Proteome of whole Caenorhabditis elegans daf-2(e1370) larvae 24 h into dauer exit (1 to 299 of 3292)

daf-2(e1370) worms were arrested as dauers at 25 °C and then shifted to 15 °C, which lets them resume development. Whole animals were extracted 24 h after the shift. In this mutant, exit is slower than in wild type, so these are animals in early recovery rather than fully grown larvae of a normal life cycle.

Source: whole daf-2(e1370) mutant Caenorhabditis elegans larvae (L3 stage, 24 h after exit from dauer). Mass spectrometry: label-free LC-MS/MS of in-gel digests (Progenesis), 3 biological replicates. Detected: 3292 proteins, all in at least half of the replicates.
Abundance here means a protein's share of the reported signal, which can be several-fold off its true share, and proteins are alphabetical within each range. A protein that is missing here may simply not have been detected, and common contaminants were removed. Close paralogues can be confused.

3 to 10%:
* eef-1A.1 (Elongation factor 1-alpha)

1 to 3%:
* ahcy-1 (Adenosylhomocysteinase)
* atp-2 (ATP synthase subunit beta, mitochondrial)
* eef-2 (Elongation factor 2)
* rack-1 (Small ribosomal subunit protein RACK1)
* rps-0 (Small ribosomal subunit protein uS2)
* unc-54 (Myosin-4)

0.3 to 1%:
* aco-1 (Cytoplasmic aconitate hydratase)
* aco-2 (Probable aconitate hydratase, mitochondrial)
* adh-1 (Alcohol dehydrogenase 1)
* aldo-1 (Fructose-bisphosphate aldolase 1)
* aldo-2 (Fructose-bisphosphate aldolase 2)
* alh-1 (ALdehyde deHydrogenase)
* ant-1.1 (Adenine Nucleotide Translocator)
* asp-1 (Aspartic protease 1)
* atp-1 (ATP synthase subunit alpha, mitochondrial)
* CELE_F45D11.14 (AAA domain-containing protein)
* crt-1 (Calreticulin)
* cts-1 (Probable citrate synthase, mitochondrial)
* eef-1G (Probable elongation factor 1-gamma)
* enol-1 (Enolase)
* F46H5.3 (Probable arginine kinase F46H5.3)
* fasn-1 (Fatty Acid SyNthase)
* gdh-1 (Glutamate dehydrogenase)
* hsp-1 (Heat shock protein hsp-1)
* hsp-60 (Chaperonin homolog Hsp-60, mitochondrial)
* hsp-90 (Heat shock protein 90)
* idh-1 (Isocitrate dehydrogenase)
* lbp-6 (Fatty acid-binding protein homolog 6)
* mdh-1 (Malate dehydrogenase, cytoplasmic)
* mdh-2 (Malate dehydrogenase, mitochondrial)
* ndk-1 (Nucleoside diphosphate kinase)
* pck-2 (Phosphoenolypyruvate CarboxyKinase)
* pdi-2 (Protein disulfide-isomerase 2)
* pud-2.1 (Protein Up-regulated in Daf-2(Gf))
* rpl-18 (Large ribosomal subunit protein eL18)
* rpl-18A (Large ribosomal subunit protein eL20)
* rpl-21 (Large ribosomal subunit protein eL21)
* rpl-3 (Large ribosomal subunit protein uL3)
* rpl-4 (Large ribosomal subunit protein uL4)
* rpl-5 (Large ribosomal subunit protein uL18)
* rpl-6 (Large ribosomal subunit protein eL6)
* rpl-7 (Large ribosomal subunit protein uL30)
* rpl-7A (Large ribosomal subunit protein eL8)
* rplp-0 (Large ribosomal subunit protein uL10)
* rps-10 (Ribosomal Protein, Small subunit)
* rps-16 (Small ribosomal subunit protein uS9)
* rps-18 (Ribosomal Protein, Small subunit)
* rps-2 (Small ribosomal subunit protein uS5)
* rps-3 (Small ribosomal subunit protein uS3)
* rps-3A (Small ribosomal subunit protein eS1)
* rps-4 (Small ribosomal subunit protein eS4)
* rps-8 (Small ribosomal subunit protein eS8)
* rps-9 (Small ribosomal subunit protein uS4)
* sams-1 (Probable S-adenosylmethionine synthase 1)
* tct-1 (Translationally-controlled tumor protein homolog)
* tkt-1 (TransKeTolase homolog)
* tsn-1 (Tudor Staphylococcal Nuclease homolog)
* vdac-1 (Probable voltage-dependent anion-selective channel)
* vgln-1 (ViGiLN homolog)
* vha-12 (V-type proton ATPase subunit B 1)
* vha-13 (V-type proton ATPase catalytic subunit A)

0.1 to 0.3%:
* acaa-2 (ACetyl-CoA Acyltransferase 2 homolog)
* acer-1 (ACEtyl-CoA Regulator)
* acly-1 (Probable ATP-citrate synthase)
* acly-2 (ATP-citrate synthase)
* acs-19 (Acetyl-coenzyme A synthetase)
* act-5 (Actin)
* alh-12 (ALdehyde deHydrogenase)
* alh-8 (Probable methylmalonate-semialdehyde/malonate-semialdehyde dehydrogenase [acylating], mitochondrial)
* alh-9/pef-1 (Putative aldehyde dehydrogenase family 7 member A1 homolog)
* anc-1 (Nuclear anchorage protein 1)
* asb-2 (ATP synthase F(0) complex subunit B2, mitochondrial)
* asp-6 (Aspartic protease 6)
* atp-3 (ATP synthase subunit)
* atp-5 (ATP synthase subunit)
* C31C9.2 (D-3-phosphoglycerate dehydrogenase)
* CELE_F01G4.6 (Phosphate carrier protein, mitochondrial)
* CELE_R07H5.8 (Adenosine kinase)
* CELE_T22F3.3 (Alpha-1,4 glucan phosphorylase)
* CELE_W08E12.7 (Peptidase M24 domain-containing protein)
* CELE_Y37E3.17 (Dimethylglycine dehydrogenase, mitochondrial)
* CELE_Y37E3.8 (Large ribosomal subunit protein uL15)
* CELE_Y69A2AR.18 (F-ATPase gamma subunit)
* chc-1 (Probable clathrin heavy chain 1)
* clu-1 (Clustered mitochondria protein homolog)
* cpn-3 (Calponin-homology (CH) domain-containing protein)
* cyc-2.1 (Cytochrome c 2.1)
* cyn-5 (Peptidyl-prolyl cis-trans isomerase 5)
* cyn-7 (Peptidyl-prolyl cis-trans isomerase 7)
* dhs-28 (DeHydrogenases, Short chain)
* dim-1 (Disorganized muscle protein 1)
* dlat-1 (Dihydrolipoyllysine-residue acetyltransferase component of pyruvate dehydrogenase complex, mitochondrial)
* dld-1 (Dihydrolipoyl dehydrogenase, mitochondrial)
* dlst-1 (DihydroLipoamide S-SuccinylTransferase)
* dpyd-1 (Dihydropyrimidine dehydrogenase [NADP(+)])
* eat-6 (Sodium/potassium-transporting ATPase subunit alpha)
* egl-45 (Eukaryotic translation initiation factor 3 subunit A)
* enpl-1 (Endoplasmin homolog)
* F27D4.1 (Probable electron transfer flavoprotein subunit alpha, mitochondrial)
* far-1 (Fatty-acid and retinol-binding protein 1)
* far-2 (Fatty-acid and retinol-binding protein 2)
* fbp-1 (Fructose-1,6-BiPhosphatase)
* ftt-2 (14-3-3-like protein 2)
* fum-1 (Probable fumarate hydratase, mitochondrial)
* gcn-1 (GCN (Yeast General Control Nondrepressible) homolog)
* gdi-1 (GDI (RabGDP Dissociation Inhibitor) family)
* gln-3 (Glutamine synthetase)
* got-2.2 (Aspartate aminotransferase)
* gpd-1 (Glyceraldehyde-3-phosphate dehydrogenase 1)
* gpd-2 (Glyceraldehyde-3-phosphate dehydrogenase 2)
* gpi-1 (Glucose-6-phosphate isomerase)
* gta-1 (Probable 4-aminobutyrate aminotransferase, mitochondrial)
* hsp-110 (Heat shock protein 110)
* hsp-3 (Heat shock 70 kDa protein C)
* hsp-6 (Heat shock protein hsp-6)
* icl-1 (Bifunctional glyoxylate cycle protein)
* idh-2 (Isocitrate dehydrogenase)
* idha-1 (Probable isocitrate dehydrogenase [NAD] subunit alpha, mitochondrial)
* idhb-1 (Probable isocitrate dehydrogenase [NAD] subunit beta, mitochondrial)
* idhg-2 (Isocitrate dehydrogenase)
* iff-2 (Eukaryotic translation initiation factor 5A-2)
* imb-3 (IMportin Beta family)
* inf-1 (Eukaryotic initiation factor 4A)
* ipgm-1 (2,3-bisphosphoglycerate-independent phosphoglycerate mutase)
* ldh-1 (L-lactate dehydrogenase)
* lec-1 (32 kDa beta-galactoside-binding lectin)
* lec-6 (Galectin)
* mel-32 (Serine hydroxymethyltransferase)
* mlc-3 (Myosin, essential light chain)
* myo-3 (Myosin-3)
* nap-1 (Nucleosome Assembly Protein)
* npa-1 (Nematode Polyprotein Allergen related)
* oatr-1 (Probable ornithine aminotransferase, mitochondrial)
* ogdh-1 (2-oxoglutarate dehydrogenase, mitochondrial)
* ola-1 (Obg-like ATPase 1)
* pab-1 (Polyadenylate-binding protein)
* par-5 (14-3-3-like protein 1)
* pcca-1 (Propionyl-CoA carboxylase alpha chain, mitochondrial)
* pck-1 (Phosphoenolypyruvate CarboxyKinase)
* pdha-1 (Pyruvate dehydrogenase E1 component subunit alpha)
* pdhb-1 (Pyruvate dehydrogenase E1 component subunit beta, mitochondrial)
* pdi-1 (Protein disulfide-isomerase 1)
* pdi-3 (Protein disulfide-isomerase)
* pfk-1.1 (ATP-dependent 6-phosphofructokinase 1)
* pfkb-1.1 (6-phosphofructo-2-kinase domain-containing protein)
* pgk-1 (Probable phosphoglycerate kinase)
* pmt-2 (Phosphoethanolamine N-methyltransferase 2)
* pod-2 (Acetyl-CoA carboxylase)
* prdx-2 (Peroxiredoxin prdx-2)
* pud-1.2 (Protein Up-regulated in Daf-2(Gf))
* pud-3 (5C820)
* pyc-1 (Pyruvate carboxylase 1)
* pyk-1 (Pyruvate kinase)
* pyk-2 (Pyruvate kinase)
* pyp-1 (Inorganic pyrophosphatase 1)
* pyr-1 (Multifunctional protein pyr-1)
* rpl-10a (Large ribosomal subunit protein uL1)
* rpl-10L (Large ribosomal subunit protein uL16)
* rpl-12 (Large ribosomal subunit protein uL11)
* rpl-13 (Large ribosomal subunit protein eL13)
* rpl-13A (Large ribosomal subunit protein uL13)
* rpl-14 (Ribosomal Protein, Large subunit)
* rpl-15 (Large ribosomal subunit protein eL15)
* rpl-17 (Large ribosomal subunit protein uL22)
* rpl-19 (Large ribosomal subunit protein eL19)
* rpl-22 (Large ribosomal subunit protein eL22)
* rpl-23 (Large ribosomal subunit protein uL14)
* rpl-23A.1 (Large ribosomal subunit protein uL23A)
* rpl-26 (Large ribosomal subunit protein uL24)
* rpl-27 (Large ribosomal subunit protein eL27)
* rpl-30 (Ribosomal Protein, Large subunit)
* rpl-31 (Large ribosomal subunit protein eL31)
* rpl-34 (Ribosomal Protein, Large subunit)
* rpl-35 (Large ribosomal subunit protein uL29)
* rpl-35A (Large ribosomal subunit protein eL33)
* rpl-36 (Large ribosomal subunit protein eL36)
* rpl-8 (Large ribosomal subunit protein uL2)
* rpl-9 (Large ribosomal subunit protein uL6)
* rplp-1 (Large ribosomal subunit protein P1)
* rplp-2.1 (Large ribosomal subunit protein P2)
* rps-11 (Ribosomal Protein, Small subunit)
* rps-12 (Small ribosomal subunit protein eS12)
* rps-13 (Small ribosomal subunit protein uS15)
* rps-14 (Small ribosomal subunit protein uS11)
* rps-15 (Small ribosomal subunit protein uS19)
* rps-17 (Small ribosomal subunit protein eS17)
* rps-19 (Small ribosomal subunit protein eS19)
* rps-20 (Ribosomal Protein, Small subunit)
* rps-22 (Ribosomal Protein, Small subunit)
* rps-24 (Ribosomal Protein, Small subunit)
* rps-25 (Small ribosomal subunit protein eS25)
* rps-26 (Small ribosomal subunit protein eS26)
* rps-5 (Small ribosomal subunit protein uS7)
* rps-6 (Small ribosomal subunit protein eS6)
* rps-7 (Small ribosomal subunit protein eS7)
* sdha-1 (Succinate dehydrogenase [ubiquinone] flavoprotein subunit, mitochondrial)
* sqd-1 (Homologous to Drosophila SQD (Squid) protein)
* suca-1 (Succinate--CoA ligase [ADP-forming] subunit beta, mitochondrial)
* sucg-1 (Succinate--CoA ligase [GDP-forming] subunit beta, mitochondrial)
* sucl-2 (SUCcinyl-CoA Ligase, alpha subunit)
* tald-1 (Transaldolase)
* tpi-1 (Triosephosphate isomerase)
* trap-4 (TRanslocon-Associated Protein)
* uba-1 (UBA (Human ubiquitin) related)
* ubq-2 (Ubiquitin-ribosomal protein eL40 fusion protein)
* ucr-1 (Cytochrome b-c1 complex subunit 1, mitochondrial)
* unc-22 (Uncharacterized protein)
* vha-11 (V-type proton ATPase subunit C)
* vha-15 (Probable V-type proton ATPase subunit H 2)
* vha-8 (V-type proton ATPase subunit E)
* vig-1 (VIG (Drosophila Vasa Intronic Gene) ortholog)

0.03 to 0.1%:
* aars-2 (Alanine--tRNA ligase, cytoplasmic)
* asg-2 (Probable ATP synthase subunit g 2, mitochondrial)
* asp-3 (Aspartic protease 3)
* asp-5 (ASpartyl Protease)
* C07D8.6 (NADP-dependent oxidoreductase domain-containing protein)
* C28H8.3 (Uncharacterized helicase C28H8.3)
* C35B1.5 (Thioredoxin domain-containing protein)
* C44E4.4 (Lupus La protein)
* cbs-1 (Cystathionine beta-synthase cbs-1)
* cct-1 (T-complex protein 1 subunit alpha)
* cct-2 (T-complex protein 1 subunit beta)
* cct-3 (T-complex protein 1 subunit gamma)
* cct-4 (T-complex protein 1 subunit delta)
* cct-5 (T-complex protein 1 subunit epsilon)
* cct-6 (T-complex protein 1 subunit zeta)
* cct-7 (Chaperonin Containing TCP-1)
* cct-8 (T-complex protein 1 subunit theta)
* CELE_F23C8.5 (Electron transfer flavoprotein subunit beta)
* CELE_R04F11.2 (ATP synthase F(0) complex subunit e, mitochondrial)
* CELE_R12C12.1 (Glycine cleavage system P protein)
* CELE_T02G5.7 (Acetyl-CoA C-acetyltransferase)
* CELE_T08H10.1 (NADP-dependent oxidoreductase domain-containing protein)
* CELE_T19B10.2 (DUF19 domain-containing protein)
* CELE_W10C8.5 (arginine kinase)
* CELE_Y22D7AL.10 (10 kDa heat shock protein, mitochondrial)
* cey-4 (C. Elegans Y-box)
* clec-63 (C-type LECtin)
* copa-1 (Coatomer subunit alpha)
* copb-1 (Coatomer subunit beta)
* copg-1 (Probable coatomer subunit gamma)
* ctsa-1.1 (Serine carboxypeptidase ctsa-1.1)
* cyn-3 (Peptidyl-prolyl cis-trans isomerase 3)
* dct-16 (DAF-16/FOXO Controlled, germline Tumor affecting)
* dct-18 (DAF-16/FOXO Controlled, germline Tumor affecting)
* dsc-4 (Microsomal triglyceride transfer protein homolog)
* ears-1 (Glutamyl(E) Amino-acyl tRNA Synthetase)
* ech-1.2 (Enoyl-CoA Hydratase)
* eef-1B.2 (Probable elongation factor 1-beta/1-delta 2)
* eif-3.C (Eukaryotic translation initiation factor 3 subunit C)
* F09B12.3 (Putative phospholipase B-like 2)
* fah-1 (Fumarylacetoacetase)
* fib-1 (rRNA 2'-O-methyltransferase fibrillarin)
* fkb-5 (Peptidyl-prolyl cis-trans isomerase)
* ftn-2 (Ferritin)
* glp-4 (Valine--tRNA ligase)
* got-1.2 (Aspartate aminotransferase, cytoplasmic)
* gst-10 (Glutathione S-transferase P 10)
* hel-1 (Spliceosome RNA helicase DDX39B homolog)
* hxk-3 (Phosphotransferase)
* iars-1 (Isoleucine--tRNA ligase, cytoplasmic)
* icd-1 (Transcription factor BTF3 homolog)
* icd-2 (Nascent polypeptide-associated complex subunit alpha)
* idhg-1 (Isocitrate dehydrogenase)
* kat-1 (Acetyl-CoA acetyltransferase homolog, mitochondrial)
* ldp-1 (Lipid droplet localized protein)
* lec-9 (Galectin)
* let-767 (Very-long-chain 3-oxooacyl-coA reductase let-767)
* mev-1 (Succinate dehydrogenase cytochrome b560 subunit, mitochondrial)
* myo-1 (Myosin-1)
* myo-2 (Myosin-2)
* nex-1 (Annexin)
* pam-1 (Puromycin-sensitive aminopeptidase)
* pars-1 (Prolyl Amino-acyl tRNA Synthetase)
* pccb-1 (Propionyl Coenzyme A Carboxylase Beta subunit)
* pdi-6 (Protein disulfide-isomerase A6 homolog)
* pes-9 (Patterned Expression Site)
* phb-1 (Mitochondrial prohibitin complex protein 1)
* prmt-1 (Protein arginine N-methyltransferase 1)
* R53.4 (Putative ATP synthase subunit f, mitochondrial)
* ril-1 (RNAi-Induced Longevity)
* rla-2 (Ribosomal protein, Large subunit, Acidic (P1))
* rpl-23A.2 (Large ribosomal subunit protein uL23B)
* rpl-24 (Large ribosomal subunit protein eL24)
* rpl-32 (Ribosomal Protein, Large subunit)
* rpl-37A (Large ribosomal subunit protein eL43)
* rpn-1 (Proteasome Regulatory Particle, Non-ATPase-like)
* rps-23 (Small ribosomal subunit protein uS12)
* rps-27 (Small ribosomal subunit protein eS27)
* rps-28 (Small ribosomal subunit protein eS28)
* sdhb-1 (Succinate dehydrogenase [ubiquinone] iron-sulfur subunit, mitochondrial)
* sod-1 (Superoxide dismutase [Cu-Zn])
* T25B9.9 (6-phosphogluconate dehydrogenase, decarboxylating)
* tufm-1 (Elongation factor Tu homologue)
* ucr-2.1 (Ubiquinol-Cytochrome c oxidoReductase complex)
* unc-15 (Paramyosin)
* vha-10 (Probable V-type proton ATPase subunit G)
* zig-12 (2 (Zwei) IG domain protein)

Translation machinery dominates the top of the list: elongation factors and many small- and large-subunit ribosomal proteins. Fatty acid synthase (fasn-1) and S-adenosylmethionine synthase (sams-1) are also among the abundant proteins, consistent with resumed feeding and biosynthesis.